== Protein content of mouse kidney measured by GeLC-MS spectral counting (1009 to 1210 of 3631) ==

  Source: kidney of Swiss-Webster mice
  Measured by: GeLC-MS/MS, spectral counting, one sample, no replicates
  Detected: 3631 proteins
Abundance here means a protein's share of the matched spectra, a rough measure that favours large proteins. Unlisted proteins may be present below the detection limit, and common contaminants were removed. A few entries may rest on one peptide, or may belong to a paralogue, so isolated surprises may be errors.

  Tpr – Nucleoprotein TPR  0.023%
  Gstt3 – Glutathione S-transferase theta-3  0.023%
  Fis1 – Mitochondrial fission 1 protein  0.023%
  Gnas – Guanine nucleotide-binding protein G(s) subunit alpha isoforms short  0.023%
  Ppic – Peptidyl-prolyl cis-trans isomerase C  0.023%
  Arl1 – ADP-ribosylation factor-like protein 1  0.023%
  Rbbp9 – Serine hydrolase RBBP9  0.023%
  Aqp1 – Aquaporin-1  0.023%
  Smarca4 – SWI/SNF-related matrix-associated actin-dependent regulator of chromatin subfamily A member 4  0.023%
  Sar1b – Small COPII coat GTPase SAR1B  0.023%
  Yars – Tyrosyl-tRNA synthetase  0.023%
  Hprt1 – Hypoxanthine-guanine phosphoribosyltransferase  0.023%
  M6prbp1 – Mannose-6-phosphate receptor-binding protein 1  0.023%
  Ckmt2 – Creatine kinase S-type, mitochondrial  0.023%
  Psmd12 – 26S proteasome non-ATPase regulatory subunit 12  0.023%
  St13 – Hsc70-interacting protein  0.023%
  Vps25 – Vacuolar protein-sorting-associated protein 25  0.023%
  Aadac – Arylacetamide deacetylase  0.023%
  Agrn – Agrin  0.023%
  Col6a3 – Col6a3 protein  0.023%
  Psmd3 – 26S proteasome non-ATPase regulatory subunit 3  0.023%
  Ndufa7 – NADH dehydrogenase [ubiquinone] 1 alpha subcomplex subunit 7  0.023%
  Pygl – Glycogen phosphorylase, liver form  0.023%
  Ech1 – Delta(3,5)-Delta(2,4)-dienoyl-CoA isomerase, mitochondrial  0.023%
  Psma3 – Proteasome subunit alpha type-3  0.023%
  Gspt1 – Eukaryotic peptide chain release factor GTP-binding subunit ERF3A  0.023%
  Rplp0 – Large ribosomal subunit protein uL10  0.023%
  Slc5a10 – Sodium/mannose cotransporter SLC5A10  0.023%
  Tnpo1 – Transportin-1  0.023%
  Rab3gap2 – Rab3 GTPase-activating protein non-catalytic subunit  0.023%
  Ftl2 – Ferritin light chain 2  0.023%
  Cul3 – Cullin-3  0.023%
  Ugt3a1 – UDP-glucuronosyltransferase 3A1  0.023%
  Csrp1 – Cysteine and glycine-rich protein 1  0.023%
  Gpsn2 – Synaptic glycoprotein SC2  0.023%
  Eef1d – Elongation factor 1-delta  0.023%
  Vps29 – Vacuolar protein sorting-associated protein 29  0.023%
  Hint2 – Adenosine 5'-monophosphoramidase HINT2  0.023%
  Ykt6 – Synaptobrevin homolog YKT6  0.022%
  LOC100047603 – Disks large homolog 1  0.022%
  Dctn2 – Dynactin subunit 2  0.022%
  Snx6 – Sorting nexin-6  0.022%
  Srp72 – signal recognition particle 72  0.022%
  Pitpna – Phosphatidylinositol transfer protein alpha isoform  0.022%
  Ttll12 – Tubulin--tyrosine ligase-like protein 12  0.022%
  Pabpc2 – poly A binding protein, cytoplasmic 2  0.022%
  Adsl – Adenylosuccinate lyase  0.022%
  ATP6 – ATP synthase subunit a  0.022%
  Vps26a – Vacuolar protein sorting-associated protein 26A  0.022%
  Gm3531 – Transcription factor BTF3  0.022%
  Gm10681 – 3 beta-hydroxysteroid dehydrogenase type 4  0.022%
  Gsta4 – Glutathione S-transferase A4  0.022%
  Slc8a1 – Sodium/calcium exchanger 1  0.022%
  Akr1c18 – Aldo-keto reductase family 1 member C18  0.022%
  Itga3 – Integrin alpha-3  0.022%
  Hnrnpf – Heterogeneous nuclear ribonucleoprotein F  0.022%
  Ktn1 – Kinectin  0.022%
  Rab21 – Ras-related protein Rab-21  0.022%
  Anxa7 – Annexin A7  0.022%
  Gc – Vitamin D-binding protein  0.022%
  Gm10132 – 60S ribosomal protein L23a  0.022%
  Psme1 – Proteasome activator complex subunit 1  0.022%
  Cfl1 – Cofilin-1  0.022%
  Sec23ip – SEC23-interacting protein  0.022%
  Rras2 – Ras-related protein R-Ras2  0.022%
  Timm44 – Mitochondrial import inner membrane translocase subunit TIM44  0.022%
  Cnn3 – Calponin-3  0.022%
  Pdhx – Pyruvate dehydrogenase protein X component, mitochondrial  0.022%
  Ctage5 – Cutaneous T-cell lymphoma-associated antigen 5 homolog  0.022%
  Nedd4 – E3 ubiquitin-protein ligase NEDD4  0.022%
  Csde1 – Cold shock domain-containing protein E1  0.022%
  Surf4 – Surfeit locus protein 4  0.022%
  Eif2s1 – Eukaryotic translation initiation factor 2 subunit 1  0.022%
  Fabp3 – Fatty acid-binding protein, heart  0.022%
  Ces2 – Carboxylesterase ML3  0.022%
  Plcg2 – 1-phosphatidylinositol 4,5-bisphosphate phosphodiesterase gamma-2  0.022%
  Ints1 – Integrator complex subunit 1  0.022%
  Fggy – FGGY carbohydrate kinase domain-containing protein  0.022%
  Amt – Aminomethyltransferase, mitochondrial  0.022%
  Cul1 – Cullin-1  0.022%
  Cox6b1 – Cytochrome c oxidase subunit 6B1  0.022%
  Arf6 – ADP-ribosylation factor 6  0.022%
  Ugt1a2 – UDP-glucuronosyltransferase 1-2  0.022%
  Calm1 – Calmodulin-1  0.022%
  Mllt4 – Afadin  0.021%
  Mogs – Mannosyl-oligosaccharide glucosidase  0.021%
  Cbr4 – 3-oxoacyl-[acyl-carrier-protein] reductase  0.021%
  Bax – Apoptosis regulator BAX  0.021%
  Hdhd3 – Haloacid dehalogenase-like hydrolase domain-containing protein 3  0.021%
  Eif3l – Eukaryotic translation initiation factor 3 subunit L  0.021%
  Gm10145 – similar to LOC446231 protein  0.021%
  Me3 – NADP-dependent malic enzyme, mitochondrial  0.021%
  Scly – Selenocysteine lyase  0.021%
  Ctnnd1 – Catenin delta-1  0.021%
  Lrrk2 – Leucine-rich repeat serine/threonine-protein kinase 2  0.021%
  Sar1a – Small COPII coat GTPase SAR1A  0.021%
  Sart3 – Spliceosome associated factor 3, U4/U6 recycling protein  0.021%
  Serpinb6a – Serpin B6  0.021%
  Atp5l – Putative uncharacterized protein  0.021%
  Klraq1 – KLRAQ motif-containing protein 1  0.021%
  2310005E10Rik – aldo-keto reductase family 1, member B10  0.021%
  Abcf1 – ATP-binding cassette sub-family F member 1  0.021%
  Sept7 – cell division cycle 10 homolog  0.021%
  Ola1 – Obg-like ATPase 1  0.021%
  Gstp2 – Glutathione S-transferase P 2  0.021%
  Echdc3 – Enoyl-CoA hydratase domain-containing protein 3, mitochondrial  0.021%
  Lrrc16a – Leucine-rich repeat-containing protein 16A  0.021%
  Anp32e – Acidic leucine-rich nuclear phosphoprotein 32 family member E  0.021%
  Glrx3 – Glutaredoxin-3  0.021%
  Vapb – Vesicle-associated membrane protein-associated protein B  0.021%
  Slc6a19 – Sodium-dependent neutral amino acid transporter B(0)AT1  0.021%
  Sec24a – Protein transport protein Sec24A  0.021%
  Asna1 – Arsenical pump-driving ATPase  0.021%
  Atp5k – ATP synthase subunit e, mitochondrial  0.021%
  Gamt – Guanidinoacetate N-methyltransferase  0.021%
  EG628438 – CPN10-like protein  0.021%
  Cdh1 – Cadherin-1  0.021%
  Eftud2 – 116 kDa U5 small nuclear ribonucleoprotein component  0.021%
  Slc47a1 – Multidrug and toxin extrusion protein 1  0.021%
  2900073G15Rik – myosin light chain, regulatory B-like  0.021%
  Rab6 – Ras-related protein Rab-6A  0.021%
  Khsrp – Far upstream element-binding protein 2  0.021%
  Ambp – Protein AMBP  0.021%
  Qprt – Nicotinate-nucleotide pyrophosphorylase [carboxylating]  0.021%
  Cops4 – COP9 signalosome complex subunit 4  0.021%
  Rpl18a – Large ribosomal subunit protein eL20  0.021%
  Ndufa4 – Cytochrome c oxidase subunit NDUFA4  0.021%
  Lyz2 – Lysozyme C-2  0.021%
  Eif3i – Eukaryotic translation initiation factor 3 subunit I  0.021%
  Hras1  0.021%
  Nudc – Nuclear migration protein nudC  0.021%
  Tpm1 – Tropomyosin alpha-1 chain  0.021%
  Cth – Cystathionine gamma-lyase  0.021%
  IPI00134378 – 25 kDa protein  0.021%
  Tbcd – Tubulin-specific chaperone D  0.021%
  Ddx3y – ATP-dependent RNA helicase DDX3Y  0.021%
  Ap2a1 – AP-2 complex subunit alpha-1  0.021%
  Ugdh – UDP-glucose 6-dehydrogenase  0.021%
  Adss – Adenylosuccinate synthetase isozyme 2  0.021%
  Slc25a20 – Mitochondrial carnitine/acylcarnitine carrier protein  0.021%
  Stt3a – Dolichyl-diphosphooligosaccharide--protein glycosyltransferase subunit STT3A  0.021%
  Plg – Plasminogen  0.021%
  Gclm – Glutamate--cysteine ligase regulatory subunit  0.02%
  Rhot1 – Mitochondrial Rho GTPase 1  0.02%
  Rab5a – Ras-related protein Rab-5A  0.02%
  Ahcyl2 – Putative adenosylhomocysteinase 3  0.02%
  Sephs2 – Selenide, water dikinase 2  0.02%
  Snx5 – Sorting nexin-5  0.02%
  Mrpl13 – Large ribosomal subunit protein uL13m  0.02%
  Acad11 – Acyl-CoA dehydrogenase family member 11  0.02%
  Mup2 – Major urinary protein 2  0.02%
  Uroc1 – Urocanate hydratase  0.02%
  Itih4 – Inter alpha-trypsin inhibitor, heavy chain 4  0.02%
  Mrc2 – C-type mannose receptor 2  0.02%
  Gm11230 – similar to ribosomal protein  0.02%
  Gtf2i – General transcription factor II-I  0.02%
  Vps13d – Vacuolar protein sorting 13D  0.02%
  Trim28 – Transcription intermediary factor 1-beta  0.02%
  Mtap – S-methyl-5'-thioadenosine phosphorylase  0.02%
  Ap1m1 – AP-1 complex subunit mu-1  0.02%
  2400001E08Rik – UPF0404 protein C11orf59 homolog  0.02%
  LOC100039355 – Rps16 protein  0.02%
  Glod5 – Glyoxalase domain-containing protein 5  0.02%
  Arpc1b – Actin-related protein 2/3 complex subunit 1B  0.02%
  Xpo5 – Exportin-5  0.02%
  Eif4g1 – Eukaryotic translation initiation factor 4 gamma 1  0.02%
  H2-Ke6 – Estradiol 17-beta-dehydrogenase 8  0.02%
  Tardbp – TAR DNA-binding protein 43  0.02%
  Hspa12a – Heat shock 70 kDa protein 12A  0.02%
  Apoe – Apolipoprotein E  0.02%
  Rplp2 – Large ribosomal subunit protein P2  0.02%
  Gfm2 – Ribosome-releasing factor 2, mitochondrial  0.02%
  Ldhd – Probable D-lactate dehydrogenase, mitochondrial  0.02%
  Gna11 – Guanine nucleotide-binding protein subunit alpha-11  0.02%
  Fmo2 – Dimethylaniline monooxygenase [N-oxide-forming] 2  0.02%
  Aarsd1 – Alanyl-tRNA editing protein Aarsd1  0.02%
  Rpl8 – Large ribosomal subunit protein uL2  0.02%
  Gnb2 – Guanine nucleotide-binding protein G(I)/G(S)/G(T) subunit beta-2  0.02%
  Manf – Mesencephalic astrocyte-derived neurotrophic factor  0.02%
  Prkdc – DNA-dependent protein kinase catalytic subunit  0.02%
  Tfg – Trk-fused  0.02%
  Actr1a – Alpha-centractin  0.02%
  Ndufab1 – Acyl carrier protein, mitochondrial  0.02%
  Rps2 – Small ribosomal subunit protein uS5  0.02%
  Aldh5a1 – Succinate-semialdehyde dehydrogenase, mitochondrial  0.02%
  Auh – Methylglutaconyl-CoA hydratase, mitochondrial  0.019%
  Nqo2 – Ribosyldihydronicotinamide dehydrogenase [quinone]  0.019%
  Twf1 – Twinfilin-1  0.019%
  Lamp1 – Lysosome-associated membrane glycoprotein 1  0.019%
  Tpk1 – Thiamine pyrophosphokinase 1  0.019%
  Coq5 – 2-methoxy-6-polyprenyl-1,4-benzoquinol methylase, mitochondrial  0.019%
  Dynll1 – Dynein light chain 1, cytoplasmic  0.019%
  Phyh – Phytanoyl-CoA dioxygenase, peroxisomal  0.019%
  Ephx1 – Epoxide hydrolase 1  0.019%
  Sec13 – Protein SEC13 homolog  0.019%
  D030074E01Rik – MKIAA1012 protein  0.019%
  Rbp4 – Retinol-binding protein 4  0.019%
  Ndufb5 – NADH dehydrogenase [ubiquinone] 1 beta subcomplex subunit 5, mitochondrial  0.019%
  Ppif – Peptidyl-prolyl cis-trans isomerase F, mitochondrial  0.019%
  Ptcd3 – Small ribosomal subunit protein mS39  0.019%
  Rpl26 – Large ribosomal subunit protein uL24  0.019%
  Acp1 – Low molecular weight phosphotyrosine protein phosphatase  0.019%